## Aspartyl/asparaginyl beta-hydroxylase (Asph) in Mus musculus (entries 1 to 216 of 433)

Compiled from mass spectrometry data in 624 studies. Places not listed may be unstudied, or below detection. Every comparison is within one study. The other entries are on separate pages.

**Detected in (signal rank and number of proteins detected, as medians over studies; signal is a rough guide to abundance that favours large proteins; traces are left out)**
  N9 microglia — rank 160 of 6300 (1 study)
  peritoneal mast cells — rank 160 of 4700 (1 study)
  Paneth cells (Mus musculus with Salmonella enterica) — rank 160 of 4600 (1 study)
  Paneth cells — rank 170 of 4600 (1 study)
  aortic arch — rank 140 of 1900 (2 studies, 27 to 250)
  lung fibroblasts — rank 300 of 7100 (1 study)
  LLC cells — rank 280 of 5500 (1 study)
  embryo head — rank 320 of 7400 (1 study)
  pulmonary artery smooth muscle cells — rank 220 of 2200 (1 study)
  skin fibroblasts — rank 370 of 5400 (1 study)
  sublingual gland — rank 340 of 3900 (1 study)
  colon epithelium (Mus musculus with Citrobacter rodentium) — rank 430 of 6300 (1 study)
  gonadal white adipocytes — rank 480 of 7600 (1 study)
  Hoxb8-FL cells — rank 290 of 2600 (1 study)
  calvarial osteoblasts — rank 410 of 4800 (1 study)
  gonadal white adipose tissue — rank 190 of 1000 (1 study)
  blood basophils — rank 360 of 3700 (1 study)
  hepatoma cells — rank 560 of 8600 (1 study)
  mast cells — rank 500 of 6600 (1 study)
  liver-recruited macrophages — rank 430 of 4600 (1 study)
  RAW264.7 cells — rank 400 of 3800 (6 studies, 150 to 590)
  macrophages — rank 480 of 5500 (2 studies, 240 to 720)
  intestinal smooth muscle — rank 200 of 960 (1 study)
  quadriceps muscle — rank 380 of 3100 (3 studies, 200 to 1800)
  hematopoietic progenitor cells — rank 550 of 6600 (1 study)
  thoracic aorta — rank 450 of 4400 (2 studies, 300 to 600)
  IMG microglial cells — rank 610 of 7700 (2 studies, 490 to 730)
  epididymal white adipose tissue — rank 480 of 4600 (4 studies, 460 to 560)
  ML-1 cells — rank 600 of 7000 (1 study)
  intestinal crypt (Paneth cell-enriched) — rank 230 of 1000 (1 study)
  pericytes — rank 530 of 5000 (1 study)
  cortical astrocytes — rank 480 of 3900 (2 studies, 300 to 660)
  alveolar type 2 cells — rank 480 of 3700 (1 study)
  microglia — rank 600 of 5600 (10 studies, middle half 570 to 730)
  Y1 cells — rank 480 of 3400 (1 study)
  right atrium — rank 620 of 5500 (2 studies, 600 to 630)
  subcutaneous white adipose tissue — rank 660 of 6100 (3 studies, 600 to 860)
  periodontal ligament — rank 190 of 500 (1 study)
  adipose tissue — rank 690 of 6500 (1 study)
  diaphragm — rank 670 of 6100 (1 study)
  gonadal adipose tissue — rank 690 of 6400 (1 study)
  extensor digitorum longus muscle — rank 500 of 3400 (2 studies, 290 to 720)
  lymph node fibroblastic reticular cells — rank 460 of 2800 (1 study)
  Hoxb8-derived macrophages — rank 570 of 4300 (1 study)
  alveolar macrophages — rank 560 of 4000 (1 study)
  skeletal muscle fibers — rank 360 of 1700 (2 studies, 200 to 520)
  left atrium — rank 680 of 5300 (2 studies, 650 to 710)
  aorta — rank 570 of 3600 (5 studies, 470 to 870)
  aortic root — rank 480 of 2400 (1 study)
  KP-1 cells — rank 590 of 3600 (1 study)
  gastric epithelial cells — rank 650 of 4400 (1 study)
  cortical GFP-negative cells — rank 620 of 3900 (2 studies, 590 to 640)
  tibialis anterior muscle — rank 490 of 2500 (2 studies, 310 to 670)
  plantaris muscle — rank 170 of 300 (1 study)
  BMA3.1A7 cells — rank 740 of 5500 (1 study)
  gastrocnemius muscle — rank 580 of 3400 (5 studies, 190 to 1700)
  cardiac outflow tract — rank 820 of 6200 (1 study)
  flexor digitorum brevis muscle — rank 420 of 1700 (1 study)
  tenocytes — rank 820 of 6200 (1 study)
  ovary — rank 860 of 6900 (2 studies)
  immortalized macrophages — rank 610 of 3400 (2 studies, 330 to 900)
  back skin — rank 650 of 3600 (1 study)
  fibroblasts — rank 870 of 6400 (2 studies, 200 to 1500)
  Purkinje cells — rank 570 of 2600 (1 study)
  embryonic fibroblasts — rank 830 of 5500 (23 studies, middle half 550 to 1500)
  forebrain — rank 970 of 7600 (1 study)
  bone marrow-derived macrophages — rank 670 of 3600 (13 studies, middle half 530 to 720)
  muscle stem cells — rank 870 of 5900 (2 studies, 860 to 880)
  superior mesenteric artery — rank 580 of 2400 (1 study)
  peritoneal macrophages — rank 980 of 6800 (1 study)
  C2C12 cells — rank 1000 of 7200 (1 study)
  cultured microglia — rank 1000 of 7000 (1 study)
  colon epithelial cells — rank 840 of 4700 (5 studies, 390 to 1900)
  preMegE bone marrow progenitors — rank 810 of 4200 (1 study)
  glomeruli — rank 1200 of 9700 (1 study)
  cortical thymic epithelial cells — rank 680 of 2900 (1 study)
  astrocytes — rank 1100 of 6800 (2 studies, 540 to 1600)
  J774A.1 cells — rank 990 of 5900 (1 study)
  MC3T3 cells — rank 280 of 480 (1 study)
  intestinal epithelial cells — rank 1100 of 7300 (1 study)
  back skin dermis — rank 560 of 1900 (1 study)
  RAW264.7 cells (Mus musculus with Streptococcus suis) — rank 690 of 2800 (1 study)
  cardiac endothelial cells — rank 600 of 2100 (1 study)
  forepaw — rank 780 of 3500 (1 study)
  cardiomyocytes — rank 530 of 1600 (4 studies, 420 to 760)
  right ventricle — rank 920 of 4800 (4 studies, 830 to 1100)
  preosteoclasts — rank 990 of 5600 (1 study)
  MH22a cells — rank 1100 of 6300 (1 study)
  immortalized bone marrow-derived macrophages — rank 900 of 4400 (5 studies, 620 to 2300)
  soleus muscle — rank 910 of 4500 (6 studies, 330 to 1900)
  cornea — rank 460 of 1100 (1 study)
  B16-F10 cells — rank 1200 of 7400 (1 study)
  skin — rank 720 of 2700 (3 studies, 410 to 1500)
  EpH4 cells — rank 590 of 1800 (1 study)
  left ventricle — rank 960 of 4700 (6 studies, 800 to 1200)
  preCFU-E bone marrow progenitors — rank 950 of 4400 (1 study)
  3T3-L1 adipocytes — rank 800 of 3000 (1 study)
  osteoclasts — rank 860 of 3400 (1 study)
  skeletal muscle — rank 840 of 3300 (15 studies, middle half 290 to 1500)
  NSC-34 cells — rank 1200 of 6300 (1 study)
  heart — rank 920 of 3700 (32 studies, middle half 650 to 1100)
  peritoneal exudate cells — rank 1000 of 4700 (1 study)
  stomach — rank 1300 of 7700 (3 studies, 820 to 1400)
  KPK cells — rank 920 of 3700 (1 study)
  Ba/F3 cells — rank 1100 of 4900 (3 studies, 770 to 1500)
  E0771 cells — rank 1200 of 6000 (1 study)
  trachea — rank 550 of 1300 (1 study)
  splenic red pulp macrophages — rank 1200 of 6400 (1 study)
  pancreatic epithelial cells — rank 1100 of 5400 (1 study)
  visceral adipose tissue — rank 1200 of 6300 (2 studies, 560 to 1900)
  submandibular gland — rank 980 of 3900 (1 study)
  hepatocytes — rank 990 of 3900 (5 studies, 470 to 2000)
  lacrimal gland — rank 610 of 1500 (1 study)
  muscle satellite cells — rank 830 of 2700 (1 study)
  B16 cells — rank 1200 of 5600 (1 study)
  circle of Willis — rank 1000 of 4000 (1 study)
  heart left ventricle — rank 860 of 2900 (7 studies, 480 to 1000)
  muscle — rank 960 of 3500 (2 studies, 540 to 1400)
  proximal colon — rank 1300 of 5900 (1 study)
  bone marrow-derived dendritic cells (Mus musculus with Murine coronavirus) — rank 840 of 2600 (1 study)
  mini-oocytes — rank 1300 of 6000 (1 study)
  tendon — rank 920 of 3000 (2 studies, 760 to 1100)
  podocytes — rank 1300 of 5500 (2 studies, 1000 to 1500)
  dorsal root ganglion macrophages — rank 740 of 1900 (1 study)
  liver — rank 1200 of 4800 (82 studies, middle half 1000 to 1500)
  cerebral microvessels — rank 830 of 2300 (1 study)
  BV-2 cells — rank 1400 of 6100 (4 studies, 1300 to 1500)
  NIH-3T3 cells — rank 1200 of 4600 (8 studies, middle half 1000 to 1400)
  distal colon — rank 1400 of 6000 (1 study)
  subcutaneous adipose tissue — rank 1400 of 6200 (2 studies, 770 to 2000)
  ileum — rank 1100 of 3800 (2 studies, 810 to 1400)
  intestinal organoids — rank 1200 of 4600 (3 studies, 390 to 1500)
  brain endothelial cells — rank 1200 of 4900 (4 studies, 720 to 2400)
  ear dermis — rank 800 of 2000 (1 study)
  primary myoblasts — rank 1300 of 5000 (2 studies, 740 to 1800)
  bone marrow — rank 1400 of 6200 (3 studies, 1400 to 1700)
  oocytes and preimplantation embryos — rank 940 of 2600 (1 study)
  heart infarct border zone — rank 1000 of 2900 (1 study)
  mesangial cells — rank 1100 of 3500 (1 study)
  cerebellum — rank 1300 of 4500 (8 studies, middle half 1000 to 2000)
  spleen — rank 1600 of 7000 (10 studies, middle half 1300 to 1700)
  inhibitory forebrain neurons — rank 1200 of 3800 (1 study)
  intestinal crypts — rank 1200 of 3800 (2 studies, 1100 to 1300)
  muscle-tendon junction — rank 1100 of 3400 (1 study)
  large intestine — rank 1700 of 7300 (1 study)
  bEnd.3 cells — rank 1400 of 5300 (2 studies, 1200 to 1700)
  retinal progenitor cells — rank 1400 of 4700 (1 study)
  fetal liver HSPCs — rank 1200 of 3800 (1 study)
  primary hepatocytes — rank 1400 of 4900 (2 studies, 1200 to 1600)
  CLU177 cells — rank 1300 of 4100 (1 study)
  type II pneumocytes — rank 810 of 1600 (1 study)
  kidney — rank 1500 of 5200 (21 studies, middle half 1300 to 1800)
  pluripotent stem cells — rank 1700 of 7000 (1 study)
  1-cell embryo — rank 1000 of 2500 (1 study)
  brown adipose tissue — rank 1400 of 4500 (10 studies, middle half 1100 to 1400)
  dorsal root ganglion — rank 1800 of 7900 (3 studies, 1300 to 2400)
  sciatic nerve — rank 1700 of 6400 (5 studies, 940 to 2300)
  full-grown oocytes — rank 1200 of 3200 (2 studies)
  monocytic MDSCs — rank 910 of 1900 (1 study)
  mammary xenograft tumor (Homo sapiens with Mus musculus) — rank 1900 of 8100 (1 study)
  rectus femoris muscle — rank 1100 of 2700 (1 study)
  intestinal villus — rank 680 of 1000 (1 study)
  Pfa1 cells — rank 1400 of 4100 (1 study)
  lung neutrophils — rank 1300 of 3800 (1 study)
  kidney glomerulus — rank 2000 of 8800 (1 study)
  pancreatic cancer organoids — rank 1600 of 5100 (1 study)
  retina — rank 1500 of 4500 (7 studies, 630 to 4200)
  lung tumor — rank 1500 of 5000 (2 studies, 1000 to 2100)
  spinal cord stem cell cultures — rank 1500 of 4900 (1 study)
  lung — rank 1600 of 5400 (20 studies, middle half 1300 to 2100)
  cecum — rank 1400 of 4200 (1 study)
  spinal cord macrophages — rank 2000 of 8400 (1 study)
  nucleus pulposus — rank 1400 of 4300 (1 study)
  anterior presomitic mesoderm — rank 1900 of 7500 (1 study)
  sperm — rank 1500 of 4600 (2 studies, 1300 to 1800)
  Hoxb8 progenitor cells — rank 1600 of 4800 (1 study)
  Neuro-2a cells — rank 1900 of 6900 (3 studies, 1600 to 2100)
  cerebrospinal fluid — rank 1000 of 2100 (2 studies, 790 to 1300)
  TtT/GF cells — rank 1000 of 2000 (1 study)
  prostate — rank 1300 of 3100 (2 studies, 1200 to 1300)
  pancreas — rank 2000 of 7000 (3 studies, 1600 to 2600)
  glomerulus — rank 1500 of 4200 (5 studies, 1200 to 1600)
  spinal cord neural stem cells — rank 1700 of 5400 (1 study)
  head — rank 1800 of 5800 (1 study)
  pancreatic cancer cells — rank 2000 of 7100 (1 study)
  bone marrow-derived dendritic cells — rank 1300 of 2900 (2 studies, 800 to 1800)
  MIN6 cells — rank 1800 of 5600 (2 studies, 1700 to 1900)
  2-cell embryo — rank 1200 of 2200 (1 study)
  C2C12 myotubes — rank 1500 of 3800 (3 studies, 1100 to 1800)
  somites — rank 2100 of 7500 (1 study)
  small intestine — rank 1900 of 6000 (2 studies, 1800 to 2000)
  colon — rank 1500 of 3700 (10 studies, middle half 1300 to 1500)
  posterior presomitic mesoderm — rank 2200 of 7400 (1 study)
  tail tendon — rank 1200 of 2300 (1 study)
  small intestine epithelium — rank 1700 of 4200 (2 studies, 1300 to 2100)
  GT1-7 cells — rank 1600 of 3700 (1 study)
  intestine — rank 2300 of 7600 (3 studies, 2000 to 2300)
  LM3 cells — rank 2000 of 5800 (1 study)
  blood progenitor cells — rank 2400 of 8300 (1 study)
  granulosa cells — rank 1500 of 3200 (1 study)
  paw skin — rank 2200 of 6900 (2 studies, 2000 to 2400)
  brainstem — rank 1900 of 5000 (2 studies, 1800 to 1900)
  jejunum — rank 2000 of 5400 (3 studies, 1800 to 2600)
  kidney tubules — rank 2100 of 6100 (2 studies, 1800 to 2400)
  kidney (Mus musculus with Mouse kidney parvovirus) — rank 1200 of 2100 (1 study)
  reprogrammed hepatocytes — rank 1700 of 3800 (1 study)
  bone marrow-derived macrophages (Mus musculus with Mycobacterium avium) — rank 1300 of 2100 (1 study)
  lineage-negative bone marrow cells — rank 1800 of 4000 (1 study)
  CGR8 cells — rank 2200 of 6000 (1 study)
  neuroblastoma tumor — rank 2600 of 8200 (2 studies, 2400 to 2800)
  Pfa1 embryonic fibroblasts — rank 1500 of 2800 (1 study)
  blood myeloid cells — rank 2200 of 6000 (1 study)
  femur — rank 2300 of 6200 (1 study)
  glomerular endothelial cells — rank 1800 of 4000 (1 study)
  AML12 cells — rank 2200 of 5800 (2 studies, 2000 to 2400)
  CD8+ T cells — rank 2500 of 7100 (4 studies, 880 to 4200)